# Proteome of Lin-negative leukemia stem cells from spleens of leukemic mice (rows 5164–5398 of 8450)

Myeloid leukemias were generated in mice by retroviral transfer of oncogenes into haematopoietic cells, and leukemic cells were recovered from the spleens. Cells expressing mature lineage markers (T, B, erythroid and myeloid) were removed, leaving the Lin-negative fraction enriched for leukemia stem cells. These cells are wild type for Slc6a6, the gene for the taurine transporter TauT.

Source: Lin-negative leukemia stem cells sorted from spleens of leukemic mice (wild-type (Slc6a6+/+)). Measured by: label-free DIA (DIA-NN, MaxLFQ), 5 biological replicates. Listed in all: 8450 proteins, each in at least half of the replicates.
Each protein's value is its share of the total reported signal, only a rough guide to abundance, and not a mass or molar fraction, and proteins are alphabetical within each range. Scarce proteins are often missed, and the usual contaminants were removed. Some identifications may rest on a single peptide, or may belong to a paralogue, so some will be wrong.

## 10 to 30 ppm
  Adam17 – Disintegrin and metalloproteinase domain-containing protein 17 [Q9Z0F8]
  Aff3 – AF4/FMR2 family member 3 [P51827]
  Agpat3 – 1-acyl-sn-glycerol-3-phosphate acyltransferase gamma [Q9D517]
  Ahnak2 – AHNAK nucleoprotein 2 [A0A7N9VR94]
  Aida – Axin interactor, dorsalization-associated protein [Q8C4Q6]
  Ak6 – Adenylate kinase isoenzyme 6 [Q8VCP8]
  Alkbh3 – Alpha-ketoglutarate-dependent dioxygenase alkB homolog 3 [Q8K1E6]
  Ampd3 – AMP deaminase 3 [O08739]
  Ap4m1 – AP-4 complex subunit mu-1 [Q9JKC7]
  Arfgap3 – ADP-ribosylation factor GTPase-activating protein 3 [Q9D8S3]
  Arfip2 – Arfaptin-2 [Q8K221]
  Arhgap27 – Rho GTPase-activating protein 27 [A2AB59]
  Arhgef10l – Rho guanine nucleotide exchange factor 10-like protein [A2AWP8]
  Arid4a – AT-rich interactive domain-containing protein 4A [F8VPQ2]
  Arid4b – AT-rich interactive domain-containing protein 4B [A2CG63]
  Arl5b – ADP-ribosylation factor-like protein 5B [Q9D4P0]
  Arl6 – ADP-ribosylation factor-like protein 6 [O88848]
  Armcx2 – Armadillo repeat-containing X-linked protein 2 [Q6A058]
  Aurka – Aurora kinase A [P97477]
  Bag5 – BAG family molecular chaperone regulator 5 [Q8CI32]
  Bclaf3 – BCLAF1 and THRAP3 family member 3 [A2AG58]
  Brd1 – Bromodomain-containing protein 1 [G5E8P1]
  Brms1 – Breast cancer metastasis-suppressor 1 homolog [Q99N20]
  C5ar1 – C5a anaphylatoxin chemotactic receptor 1 [P30993]
  Caap1 – Caspase activity and apoptosis inhibitor 1 [Q8VDY9]
  Cacul1 – CDK2-associated and cullin domain-containing protein 1 [Q8R0X2]
  Calcrl – Calcitonin gene-related peptide type 1 receptor [Q9R1W5]
  Casc3 – Protein CASC3 [Q8K3W3]
  Ccdc127 – Coiled-coil domain-containing protein 127 [Q3TC33]
  Ccdc88a – Girdin [Q5SNZ0]
  Cdkal1 – Threonylcarbamoyladenosine tRNA methylthiotransferase [Q91WE6]
  Cfap36 – Cilia- and flagella-associated protein 36 [Q8C6E0]
  Cgas – Cyclic GMP-AMP synthase [Q8C6L5]
  Ckap2 – Cytoskeleton-associated protein 2 [Q3V1H1]
  Clcn4 – H(+)/Cl(-) exchange transporter 4 [Q61418]
  Clip2 – CAP-Gly domain-containing linker protein 2 [Q9Z0H8]
  Cnst – Consortin [Q8CBC4]
  Col4a1 – Collagen alpha-1(IV) chain [P02463]
  Col6a3 – Collagen, type VI, alpha 3 [E9PWQ3]
  Commd6 – COMM domain-containing protein 6 [Q3V4B5]
  Commd9 – COMM domain-containing protein 9 [Q8K2Q0]
  Crtc1 – CREB-regulated transcription coactivator 1 [Q68ED7]
  Cry1 – Cryptochrome-1 [P97784]
  Ctsl – Procathepsin L [P06797]
  Dcp2 – m7GpppN-mRNA hydrolase [Q9CYC6]
  Dctpp1 – dCTP pyrophosphatase 1 [Q9QY93]
  Ddhd2 – Triacylglycerol hydrolase DDHD2 [Q80Y98]
  Ddx11 – ATP-dependent DNA helicase DDX11 [Q6AXC6]
  Dhx34 – Probable ATP-dependent RNA helicase DHX34 [Q9DBV3]
  Dis3l – DIS3-like exonuclease 1 [Q8C0S1]
  Dmac2l – ATP synthase subunit s, mitochondrial [Q9CRA7]
  Dnajb12 – DnaJ homolog subfamily B member 12 [Q9QYI4]
  Dnajc16 – DnaJ homolog subfamily C member 16 [Q80TN4]
  Dok3 – Docking protein 3 [Q9QZK7]
  Dstyk – Dual serine/threonine and tyrosine protein kinase [Q6XUX1]
  Dus1l – tRNA-dihydrouridine(16/17) synthase [NAD(P)(+)]-like [Q8C2P3]
  Dusp11 – RNA/RNP complex-1-interacting phosphatase [Q6NXK5]
  Dync2i2 – Cytoplasmic dynein 2 intermediate chain 2 [Q5U4F6]
  Eno3 – Beta-enolase [P21550]
  Epb42 – Protein 4.2 [P49222]
  Ercc5 – DNA excision repair protein ERCC-5 [P35689]
  Ercc6 – DNA excision repair protein ERCC-6 [F8VPZ5]
  Ess2 – Splicing factor ESS-2 homolog [O70279]
  Evi5l – Ecotropic viral integration site 5-like [H3BKQ3]
  Fam177a1 – Protein FAM177A1 [Q8BR63]
  Fam20b – Glycosaminoglycan xylosylkinase [Q8VCS3]
  Fam3a – Protein FAM3A [Q9D8T0]
  Fbxo28 – F-box only protein 28 [Q8BIG4]
  Fhod1 – FH1/FH2 domain-containing protein 1 [Q6P9Q4]
  Flcn – Folliculin [Q8QZS3]
  Gabpb1 – GA-binding protein subunit beta-1 [Q00420]
  Gale – UDP-glucose 4-epimerase [Q8R059]
  Galt – Galactose-1-phosphate uridylyltransferase [Q03249]
  Gbp3 – Guanylate-binding protein 3 [Q61107]
  Gle1 – mRNA export factor GLE1 [Q8R322]
  Glrx2 – Glutaredoxin-2, mitochondrial [Q923X4]
  Gna15 – Guanine nucleotide-binding protein subunit alpha-15 [P30678]
  Gnb4 – Guanine nucleotide-binding protein subunit beta-4 [P29387]
  Gpatch11 – G patch domain-containing protein 11 [Q3UFS4]
  Gramd4 – GRAM domain-containing protein 4 [Q8CB44]
  Gstt1 – Glutathione S-transferase theta-1 [Q64471]
  Gtf3c6 – General transcription factor 3C polypeptide 6 [Q9D8P7]
  Gtpbp10 – GTP-binding protein 10 [Q8K013]
  Gtpbp8 – GTP-binding protein 8 [Q9CY28]
  Gvin1 – Interferon-induced very large GTPase 1 [Q80SU7]
  H1f10 – H1 histone family, member X [Q80ZM5]
  Haus4 – HAUS augmin-like complex subunit 4 [Q8BFT2]
  Hoxb8 – Homeobox protein Hox-B8 [P09632]
  Hspa13 – Heat shock 70 kDa protein 13 [Q8BM72]
  Ift74 – Intraflagellar transport protein 74 homolog [Q8BKE9]
  Il16 – Pro-interleukin-16 [O54824]
  Ints15 – Integrator complex subunit 15 [Q8BGA7]
  Ints6l – Integrator complex subunit 6-like [Q8BND4]
  Irag1 – Inositol 1,4,5-triphosphate receptor associated 1 [Q9WUX5]
  Irf2 – Interferon regulatory factor 2 [P23906]
  Itch – E3 ubiquitin-protein ligase Itchy [Q8C863]
  Katna1 – Katanin p60 ATPase-containing subunit A1 [Q9WV86]
  Kif18b – Kinesin-like protein KIF18B [Q6PFD6]
  Kif20a – Kinesin-like protein KIF20A [P97329]
  Kifbp – KIF-binding protein [Q6ZPU9]
  Klhl6 – Kelch-like protein 6 [Q6V595]
  Limd1 – LIM domain-containing protein 1 [Q9QXD8]
  Lin9 – Protein lin-9 homolog [Q8C735]
  Lrrc14 – Leucine-rich repeat-containing protein 14 [Q8VC16]
  Map2k5 – Dual specificity mitogen-activated protein kinase kinase 5 [Q9WVS7]
  Map3k5 – Mitogen-activated protein kinase kinase kinase 5 [O35099]
  Marf1 – Meiosis regulator and mRNA stability factor 1 [Q8BJ34]
  Mark3 – MAP/microtubule affinity-regulating kinase 3 [Q03141]
  Maz – Myc-associated zinc finger protein [P56671]
  Mecp2 – Methyl-CpG-binding protein 2 [Q9Z2D6]
  Med12 – Mediator of RNA polymerase II transcription subunit 12 [A2AGH6]
  Med19 – Mediator of RNA polymerase II transcription subunit 19 [Q8C1S0]
  Med4 – Mediator of RNA polymerase II transcription subunit 4 [Q9CQA5]
  Melk – Maternal embryonic leucine zipper kinase [Q61846]
  Mettl5 – rRNA N(6)-adenosine-methyltransferase METTL5 [Q8K1A0]
  Mgst1 – Microsomal glutathione S-transferase 1 [Q91VS7]
  Mis18bp1 – Mis18-binding protein 1 [Q80WQ8]
  Mkrn2 – E3 ubiquitin-protein ligase makorin-2 [Q9ERV1]
  Mocs1 – Molybdenum cofactor biosynthesis protein 1 [Q5RKZ7]
  Mon1b – Vacuolar fusion protein MON1 homolog B [Q8BMQ8]
  Msl1 – Male-specific lethal 1 homolog [Q6PDM1]
  Mtatp6 – ATP synthase F(0) complex subunit a [P00848]
  Mterf4 – Transcription termination factor 4, mitochondrial [Q8BVN4]
  Myl6b – Myosin light chain 6B [Q8CI43]
  Nckap1 – Nck-associated protein 1 [P28660]
  Nenf – Neudesin [Q9CQ45]
  Nfx1 – Transcriptional repressor NF-X1 [B1AY10]
  Nmnat1 – Nicotinamide/nicotinic acid mononucleotide adenylyltransferase 1 [Q9EPA7]
  Nsd2 – Histone-lysine N-methyltransferase NSD2 [Q8BVE8]
  Nsmce1 – Non-structural maintenance of chromosomes element 1 homolog [Q9D720]
  Nudt1 – Oxidized purine nucleoside triphosphate hydrolase [P53368]
  Nudt16 – U8 snoRNA-decapping enzyme [Q6P3D0]
  Otud7b – OTU domain-containing protein 7B [B2RUR8]
  Papolg – Poly(A) polymerase gamma [Q6PCL9]
  Pars2 – Probable proline--tRNA ligase, mitochondrial [Q8CFI5]
  Paxip1 – PAX-interacting protein 1 [Q6NZQ4]
  Pcgf6 – Polycomb group RING finger protein 6 [Q99NA9]
  Pde4d – 3',5'-cyclic-AMP phosphodiesterase 4D [Q01063]
  Pdk1 – [Pyruvate dehydrogenase (acetyl-transferring)] kinase isozyme 1, mitochondrial [Q8BFP9]
  Per1 – Period circadian protein homolog 1 [O35973]
  Pex1 – Peroxisomal ATPase PEX1 [Q5BL07]
  Pex11b – Peroxisomal membrane protein 11B [Q9Z210]
  Pex6 – Peroxisomal ATPase PEX6 [Q99LC9]
  Phc2 – Polyhomeotic-like protein 2 [Q9QWH1]
  Phf20l1 – PHD finger protein 20-like protein 1 [Q8CCJ9]
  Phf21a – PHD finger protein 21A [Q6ZPK0]
  Pigb – GPI alpha-1,2-mannosyltransferase 3 [Q9JJQ0]
  Pik3cg – Phosphatidylinositol 4,5-bisphosphate 3-kinase catalytic subunit gamma isoform [Q9JHG7]
  Plaur – Urokinase plasminogen activator surface receptor [P35456]
  Polk – DNA polymerase kappa [Q9QUG2]
  Polr3h – DNA-directed RNA polymerase III subunit RPC8 [Q9D2C6]
  Polr3k – DNA-directed RNA polymerase III subunit RPC10 [Q9CQZ7]
  Ppm1e – Protein phosphatase 1E [Q80TL0]
  Ppp2r5b – Serine/threonine-protein phosphatase 2A 56 kDa regulatory subunit beta isoform [Q6PD28]
  Pram1 – PML-RARA-regulated adapter molecule 1 [Q6BCL1]
  Prmt9 – Protein arginine N-methyltransferase 9 [Q3U3W5]
  Psmg3 – Proteasome assembly chaperone 3 [Q9CZH3]
  Ptar1 – Protein prenyltransferase alpha subunit repeat-containing 1 [A0A494B9V8]
  Ptprj – Receptor-type tyrosine-protein phosphatase eta [Q64455]
  Pus3 – tRNA pseudouridine(38/39) synthase [Q9JI38]
  Pusl1 – tRNA pseudouridine synthase-like 1 [A2ADA5]
  Qpctl – Glutaminyl-peptide cyclotransferase-like protein [Q8BH73]
  Rab27b – Ras-related protein Rab-27B [Q99P58]
  Rabgap1l – Rab GTPase-activating protein 1-like [A6H6A9]
  Rabgef1 – Rab5 GDP/GTP exchange factor [Q9JM13]
  Rad54l – DNA repair and recombination protein RAD54-like [P70270]
  Rasa2 – Ras GTPase-activating protein 2 [P58069]
  Rasal2 – RAS protein activator-like 2 [E9PW37]
  Rassf1 – Ras association domain-containing protein 1 [Q99MK9]
  Rb1cc1 – RB1-inducible coiled-coil protein 1 [Q9ESK9]
  Rbck1 – RanBP-type and C3HC4-type zinc finger-containing protein 1 [Q9WUB0]
  Rdh14 – Retinol dehydrogenase 14 [Q9ERI6]
  Rgs10 – Regulator of G-protein signaling 10 [Q9CQE5]
  Rnf130 – E3 ubiquitin-protein ligase RNF130 [Q8VEM1]
  Rnf168 – E3 ubiquitin-protein ligase RNF168 [Q80XJ2]
  Rnf214 – RING finger protein 214 [Q8BFU3]
  Rras2 – Ras-related protein R-Ras2 [P62071]
  Scarb2 – Lysosome membrane protein 2 [O35114]
  Serpinb9 – Leukocyte elastase inhibitor [O08797]
  Shq1 – Protein SHQ1 homolog [Q7TMX5]
  Slc15a4 – Solute carrier family 15 member 4 [Q91W98]
  Slc25a21 – Mitochondrial 2-oxodicarboxylate carrier [Q8BZ09]
  Slc35a3 – UDP-N-acetylglucosamine transporter [Q8R1T4]
  Slc38a2 – Sodium-coupled neutral amino acid symporter 2 [Q8CFE6]
  Smad4 – Mothers against decapentaplegic homolog 4 [P97471]
  Snrnp27 – U4/U6.U5 small nuclear ribonucleoprotein 27 kDa protein [Q8K194]
  Specc1 – Cytospin-B [Q5SXY1]
  Spg11 – Spatacsin [Q3UHA3]
  Stard3nl – STARD3 N-terminal-like protein [Q9DCI3]
  Stim2 – Stromal interaction molecule 2 [P83093]
  Stn1 – CST complex subunit STN1 [Q8K2X3]
  Tab1 – TGF-beta-activated kinase 1 and MAP3K7-binding protein 1 [Q8CF89]
  Taf3 – Transcription initiation factor TFIID subunit 3 [Q5HZG4]
  Tbc1d2b – TBC1 domain family member 2B [Q3U0J8]
  Tbc1d8b – TBC1 domain family member 8B [A3KGB4]
  Tbpl1 – TATA box-binding protein-like 1 [P62340]
  Tcp11l2 – T-complex protein 11-like protein 2 [Q8K1H7]
  Telo2 – Telomere length regulation protein TEL2 homolog [Q9DC40]
  Timm23 – Mitochondrial import inner membrane translocase subunit Tim23 [Q9WTQ8]
  Tlk2 – Serine/threonine-protein kinase tousled-like 2 [O55047]
  Tmco6 – Transmembrane and coiled-coil domain-containing protein 6 [Q8BQX5]
  Tmem168 – Transmembrane protein 168 [Q91VX9]
  Tmem176b – Transmembrane protein 176B [Q9R1Q6]
  Tmem181a – Transmembrane protein 181A [A0A338P7C9]
  Tmem39b – Transmembrane protein 39B [Q810L4]
  Tmem63a – Mechanosensitive cation channel TMEM63A [Q91YT8]
  Tmf1 – TATA element modulatory factor [B9EKI3]
  Tmppe – Transmembrane protein with metallophosphoesterase domain [D3Z286]
  Tmtc3 – Protein O-mannosyl-transferase TMTC3 [Q8BRH0]
  Tns3 – Tensin-3 [Q5SSZ5]
  Tor1aip2 – Torsin-1A-interacting protein 2 [Q8BYU6]
  Tor4a – Torsin-4A [Q8BH02]
  Tp53 – Cellular tumor antigen p53 [P02340]
  Traf3ip3 – TRAF3-interacting JNK-activating modulator [Q8C0G2]
  Trappc9 – Trafficking protein particle complex subunit 9 [Q3U0M1]
  Trim11 – E3 ubiquitin-protein ligase TRIM11 [Q99PQ2]
  Ttc33 – Tetratricopeptide repeat protein 33 [Q9D6K7]
  Ubash3b – Ubiquitin-associated and SH3 domain-containing protein B [Q8BGG7]
  Ubxn2b – UBX domain-containing protein 2B [Q0KL01]
  Ugcg – Ceramide glucosyltransferase [O88693]
  Vma21 – Vacuolar ATPase assembly integral membrane protein Vma21 [Q78T54]
  Wdr11 – WD repeat-containing protein 11 [Q8K1X1]
  Wdr81 – WD repeat-containing protein 81 [Q5ND34]
  Wdtc1 – WD and tetratricopeptide repeats protein 1 [Q80ZK9]
  Xpa – DNA repair protein complementing XP-A cells homolog [Q64267]
  Xrcc3 – DNA repair protein XRCC3 [Q9CXE6]
  Yipf4 – Protein YIPF4 [Q8C407]
  Yipf5 – Protein YIPF5 [Q9EQQ2]
  Zc3h7a – Zinc finger CCCH type-containing 7 A [E9PWW6]
  Zc3h7b – Zinc finger CCCH type-containing 7B [F8VPP8]
  Zeb2 – Zinc finger E-box-binding homeobox 2 [Q9R0G7]
  Zfand2b – AN1-type zinc finger protein 2B [Q91X58]
  Zfp809 – Zinc finger protein 809 [G3X9G7]
  Znf106 – Zinc finger protein 106 [O88466]
  Znf219 – Zinc finger protein 219 [Q6IQX8]